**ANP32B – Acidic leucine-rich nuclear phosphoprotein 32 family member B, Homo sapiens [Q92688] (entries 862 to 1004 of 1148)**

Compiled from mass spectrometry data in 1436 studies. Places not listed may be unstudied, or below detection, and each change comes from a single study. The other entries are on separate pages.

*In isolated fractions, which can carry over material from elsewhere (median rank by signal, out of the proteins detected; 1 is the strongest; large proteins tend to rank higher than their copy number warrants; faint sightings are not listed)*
  BLaER1 cells, chromatin — #460 of 4800 (1 study)
  MHCC97L cells, culture medium — #230 of 1100 (1 study)
  WI-26 fibroblasts, culture medium — #300 of 2000 (1 study)
  H3255 cells, culture medium — #200 of 840 (1 study)
  retina, lysis buffer extract — #460 of 4400 (1 study)
  U937 cells, culture medium — #320 of 2100 (1 study)
  blood, depleted of abundant proteins — #230 of 1100 (1 study)
  glioblastoma cells, culture medium — #340 of 2300 (2 studies, 170 to 510)
  HUVEC, culture medium — #400 of 3100 (1 study)
  HEK293 cells, soluble fraction — #480 of 4300 (1 study)
  HT-29 cells, culture medium — #350 of 2200 (1 study)
  3D bone model, culture medium — #360 of 2300 (1 study)
  rhabdomyosarcoma cells, membranes — #500 of 4500 (1 study)
  umbilical vein endothelial cells, mitochondria (Homo sapiens with Acinetobacter baumannii) — #390 of 2600 (1 study)
  HS-5 cells, culture medium — #360 of 1900 (1 study)
  K562 cells, NP-40-soluble fraction — #600 of 5400 (1 study)
  H1975 cells, culture medium — #290 of 1200 (1 study)
  HepG2 cells, culture medium — #280 of 1100 (1 study)
  HNSCC cell lines, culture medium — #470 of 3000 (1 study)
  C91/PL cells, virions (Homo sapiens with Human T-lymphotropic virus 1) — #400 of 2100 (1 study)
  Caco-2 cells, culture medium — #390 of 2000 (1 study)
  KG-1a cells, SMA-resistant membranes — #460 of 2700 (1 study)
  MDA-MB-468 cells, culture medium — #440 of 2400 (1 study)
  pancreatic cancer cell lines, culture medium — #580 of 4100 (1 study)
  HPDE cells, culture medium — #400 of 2000 (1 study)
  HEK293F cells, sucrose cushion pellet — #410 of 2000 (1 study)
  HEK293 cells, nucleoplasm — #560 of 3700 (2 studies, 460 to 660)
  LN-308 cells, culture medium — #300 of 1100 (1 study)
  MDA-MB-231 cells, culture medium — #460 of 2300 (2 studies, 390 to 540)
  foreskin fibroblasts, cytoplasm — #740 of 5900 (1 study)
  KBM-7 cells, chromatin — #560 of 3200 (1 study)
  HEK293 cells, culture medium — #490 of 2500 (1 study)
  colorectal cancer cell lines, culture medium — #630 of 4100 (1 study)
  LNCaP cells, extracellular vesicles — #620 of 3800 (1 study)
  HCT116 cells, cytoplasm — #580 of 3200 (1 study)
  HL-60 cells, nucleus — #450 of 1900 (1 study)
  dental pulp stem cells, culture medium — #500 of 2300 (1 study)
  BxPC-3 cells, culture medium — #530 of 2600 (1 study)
  SiHa cells, cytoplasm — #540 of 2200 (1 study)
  U2OS cells, mitochondria-enriched membranes — #730 of 3900 (1 study)
  lung cancer cell lines, culture medium — #760 of 4100 (1 study)
  NGP cells, plasma membrane — #940 of 5500 (1 study)
  HCT116 cells, nucleus — #750 of 3500 (1 study)
  iPSC-derived astrocytes, culture medium — #730 of 3100 (1 study)
  U2OS cells, nucleus — #730 of 3100 (1 study)
  MDA-MB-231 cells, nucleus — #910 of 4600 (1 study)
  ASC52telo cells, extracellular vesicles — #820 of 3700 (1 study)
  HEK293F cells, nucleus — #970 of 5100 (1 study)
  pancreatic cancer cell lines, nucleus — #720 of 2800 (1 study)
  engineered vascular tissue, ECM-enriched extract (guanidine) — #1200 of 7800 (1 study)
  KE-37 cells, centrosomes — #750 of 3000 (1 study)
  SH-SY5Y cells, plasma membrane — #950 of 4600 (1 study)
  fibroblasts, nucleus — #1100 of 6600 (1 study)
  fetal cortex cerebroids, cellular CHAPS-soluble fraction — #740 of 2700 (1 study)
  vascular smooth muscle cells, extracellular vesicles — #880 of 3900 (1 study)
  A549 cells, early endosomes (Homo sapiens with Influenza A virus) — #1300 of 7400 (1 study)
  NB-EBC1 cells, plasma membrane — #1100 of 5000 (1 study)
  umbilical vein endothelial cells, mitochondria — #820 of 2900 (1 study)
  HBEC34-KT cells, culture medium — #1100 of 5000 (1 study)
  NBL-S cells, plasma membrane — #1100 of 4800 (1 study)
  Huh7 cells, cytoplasm — #1200 of 5700 (1 study)
  fibroblasts, nucleus (Homo sapiens with Murine respirovirus) — #1400 of 6600 (1 study)
  cancer-associated fibroblasts, culture medium — #1100 of 4100 (1 study)
  SK-N-AS cells, plasma membrane — #1200 of 4400 (1 study)
  retina, RIPA buffer extract — #1200 of 4600 (1 study)
  Jurkat cells, extracellular vesicles — #1300 of 4600 (1 study)
  neuroblastoma xenograft, plasma membrane — #1200 of 4400 (1 study)
  NLF cells, plasma membrane — #1300 of 4300 (1 study)
  SK-N-BE(2)-C cells, plasma membrane — #1400 of 4900 (1 study)
  iPSC-derived cardiac fibroblast matrix, decellularized extracellular matrix — #1700 of 5700 (1 study)
  A549 cells, late endosomes (Homo sapiens with Influenza A virus) — #2100 of 7200 (1 study)

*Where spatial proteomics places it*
  cytosol — U2OS cells, HEK293 cells, HaCaT cells, iPSC-CMs, CFBE41o- cells, A549 cells
  nucleus — NCI-H1568 cells, NCI-H1975 cells, NCI-H2009 cells, SGBS preadipocytes

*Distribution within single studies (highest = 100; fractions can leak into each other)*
  HCC1937 cells 100, SUM185PE cells 82, BT-549 cells 70, MDA-MB-468 cells 60, down to HCC1599 cells 35
  neural progenitor cells 100, induced pluripotent stem cells 45, cortical neurons 28
  liver sinusoidal endothelial cells 100, Kupffer cells 23, hepatocytes 12, hepatic stellate cells 6
  embryoid bodies 100, foreskin fibroblasts 92, induced pluripotent stem cells 53
  HT-29 cells 100, RKO cells 97, induced pluripotent stem cells 35
  embryoid bodies 100, foreskin fibroblasts 73, embryonic stem cells 52
  embryoid bodies 100, foreskin fibroblasts 77, embryonic stem cells 56
  A-498 cells 100, Caki-2 cells 86, ACHN cells 80, Caki-1 cells 57, down to ECRF24 cells 44
  UT-7 cells 100, OCI-AML5 cells 90, PLB-985 cells 83, RS4;11 cells 81, down to ME-1 cells 44
  RPMI-7951 cells 100, A375 cells 89, G-361 cells 77, SH-4 cells 48, down to SK-MEL-1 cells 34
  COR-L24 cells 100, SU.86.86 cells 61, KYSE-270 cells 60, TT cells 43
  HUVEC 100, iPSC-derived endothelial cells 95, induced pluripotent stem cells 26
  fractions of trophectoderm stem cells: whole 100
  vertebra 100, pelvis 87, skull 48
  stromal vascular fraction 100, adipocytes 59, white adipose tissue 46
  SNU-387 cells 100, PH5CH hepatocytes 72, HuH-6 cells 68, HuH-1 cells 66, down to SNU-182 cells 37
  K562 cells 100, MCF7 cells 80, Jurkat cells 77, NCI-H1975 cells 72, down to LPS141 cells 41
  pancreatic cancer cell lines culture medium 100, colorectal cancer cell lines culture medium 99, lung cancer cell lines culture medium 83, cancer-associated fibroblasts culture medium 57
  HPAC cells 100, Panc 10.05 cells 59, MIA PaCa-2 cells 41, AsPC-1 cells 33, down to SW1990 cells 8
  SNU-387 cells 100, PH5CH-LTm cells 82, PH5CM-LTb1 cells 79, PH5CH cells 73, down to SNU-182 cells 38
  GIN8 cells 100, GIN28 cells 78, astrocytes 49, GIN31 cells 46
  GIN28 cells membranes 100, GIN8 cells membranes 70, astrocytes membranes 65, GIN31 cells membranes 40
  PANC-1 cells 100, PANC-1 and stellate cell co-culture 92
  A2780 cells 100, IGROV1 cells 90, NIH:OVCAR-3 cells 73, SK-OV-3 cells 66, down to JHOC-5 cells 42
  fractions of HEK293T cells: whole 100, microsomes 60, REEP5-positive ER membrane vesicles 42
  fractions of HEK293T cells: whole 100, microsomes 54, SEC61b-positive ER membrane vesicles 46
  fractions of aorta: anion exchange early peak 100, anion exchange late peak 14, whole extract 8
  fractions of MDA-MB-231 cells: large extracellular vesicles 100, small extracellular vesicles 22, blebbisomes 9, motile vesicles 6

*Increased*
  PeS-9 (4 µM, 48 h) vs DMSO vehicle — human 22Rv1 prostate cancer cells — 1.9-fold (n=3)
  SARS-CoV-2 infection vs mock — primary human brain astrocytes cultured from healthy cortical tissue — 1.4-fold (n=3)
  HIV-1 and SARS-CoV-2 co-infection vs mock — primary human brain astrocytes cultured from healthy cortical tissue — 1.5-fold (n=3)
  EBV infection (7 days) vs uninfected — primary B cells isolated from human peripheral blood and cultured — 1.3-fold (n=3)
  valerian extract (30 ug/ml, 48 h) vs DMSO — human BeWo b30 placental choriocarcinoma cells — 6-fold (n=4)
  24 h after induction vs uninduced, both DMSO vehicle — chromatin fraction of human BLaER1 cells — 2-fold (n=3)
  COVID-19 patients vs healthy controls — high-abundance-protein-depleted serum from adult humans — 1.7-fold (n=7)
  SARS-CoV-2 infection (24 h) vs mock — human Calu-3 cells — 1.9-fold (n=3)
  day 43 vs day 0 of differentiation — human cerebral organoids derived from stem cells — 1.8-fold (n=4)
  day 70 vs day 0 of differentiation — human cerebral organoids derived from stem cells — 1.3-fold (n=4)
  subarachnoid hemorrhage vs control — cerebrospinal fluid from human patients — 1.4-fold (n=4)
  Plasmax vs DMEM culture medium — human CRL-1620 brain cancer cells — 1.6-fold (n=3)
  embryoid bodies vs iPSCs — embryoid bodies differentiated from human hi12 iPSCs vs human hi12 induced pluripotent stem cells — 1.8-fold (n=3)
  embryoid body differentiation vs undifferentiated stem cells — embryoid bodies differentiated from human H9 embryonic stem cells vs human H9 embryonic stem cells — 1.9-fold (n=3)
  embryoid body differentiation vs undifferentiated stem cells — embryoid bodies differentiated from human HS980 embryonic stem cells vs human HS980 embryonic stem cells — 1.8-fold (n=3)
  cerebral amyloid angiopathy vs non-demented controls (Braak 0-3) — frontal cortex tissue homogenates from human donors — 1.5-fold (n=5)
  heat shock vs control — crude chromatin fraction of human HEK293 cells — 2.2-fold (n=3)
  heat shock followed by recovery vs control — crude chromatin fraction of human HEK293 cells — 2.1-fold (n=3)
  day 11 vs day 7 of culture — human hematopoietic stem cells cultured ex vivo — 1.5-fold (n=4)
  HNF4A DNA-binding domain deletion vs wild type, at day 9 — hepatic progenitor cells (day 9 of differentiation) derived from human embryonic stem cells — 1.7-fold (n=4)
  HNF4A DNA-binding domain deletion vs wild type, at day 16 — immature hepatocytes (day 16 of differentiation) derived from human embryonic stem cells — 2.2-fold (n=4)
  day 7 vs day 0 of differentiation — human imBMEP-A immortalized bone marrow erythroid progenitor cells — 1.6-fold (n=8)
  day 1 vs day 0 of neuronal differentiation — H9 human embryonic stem cells differentiating into induced neurons by NGN2 induction — 1.4-fold (n=2)
  day 2 vs day 0 of neuronal differentiation — H9 human embryonic stem cells differentiating into induced neurons by NGN2 induction — 1.6-fold (n=2)
  day 4 vs day 0 of neuronal differentiation — H9 human embryonic stem cells differentiating into induced neurons by NGN2 induction — 2-fold (n=2)
  day 6 vs day 0 of neuronal differentiation — H9 human embryonic stem cells differentiating into induced neurons by NGN2 induction — 2-fold (n=2); this study has 3 more such comparisons
  iPSC-derived endothelial cells (day 21) vs undifferentiated iPSCs — human iPSC-derived endothelial cells vs human induced pluripotent stem cells — 3.4-fold (n=3)
  day 3 of neuronal differentiation vs undifferentiated iPSCs — human KOLF2.1J iPSCs differentiated into neurons in culture — 1.9-fold (n=5)
  day 1 vs day 0 of doxycycline-induced NGN3 differentiation — human NGN3-inducible iPSC-derived neurons (NGN3m line) differentiated in culture — 3-fold (n=3)
  day 3 vs day 0 of doxycycline-induced NGN3 differentiation — human NGN3-inducible iPSC-derived neurons (NGN3m line) differentiated in culture — 5.7-fold (n=3)
  day 5 vs day 0 of doxycycline-induced NGN3 differentiation — human NGN3-inducible iPSC-derived neurons (NGN3m line) differentiated in culture — 2.3-fold (n=3)
  day 4 of differentiation vs day 0 iPSCs — human Ff-I01 iPSCs differentiated into hepatocyte-like cells in 2D culture — 1.4-fold (n=2)
  activation for 6 h vs unstimulated — human Jurkat T cells — 2.1-fold (n=3)
  chronic BRAF-inhibitor resistant vs parental, both DMSO-treated — human K029A melanoma cells — 1.8-fold (n=3)
  hepatocellular carcinoma tumor vs adjacent non-tumor tissue — liver tissue from patients with hepatocellular carcinoma — 2.1-fold (n=124)
  hepatocellular carcinoma tumor vs matched adjacent non-tumor tissue — liver tissue of hepatocellular carcinoma patients — 2-fold (n=8)
  lymphocyte-rich hepatocellular carcinoma vs adjacent normal tissue — formalin-fixed paraffin-embedded liver tissue from patients with hepatocellular carcinoma — 2-fold (n=13)
  fibrotic uninvolved airways vs non-fibrotic control airways — airway cells laser-microdissected from human lung tissue sections — 1.7-fold (n=6)
  PMA (96 h) vs untreated — human MO3.13 oligodendroglial cell line — 1.9-fold (n=3)
  neural progenitor cells vs pluripotent stem cells — neural progenitor cells differentiated from human induced pluripotent stem cells vs human induced pluripotent stem cells — 2.2-fold (n=6)
  day 21 neural stem cells vs day 0 iPSCs — 3D neural stem cell spheroids derived from human SBAD2 iPSCs by neural induction vs human SBAD2 induced pluripotent stem cells — 2.8-fold (n=5)
  acinar cell carcinoma vs normal — formalin-fixed paraffin-embedded pancreas tissue from people — 1.5-fold (n=9)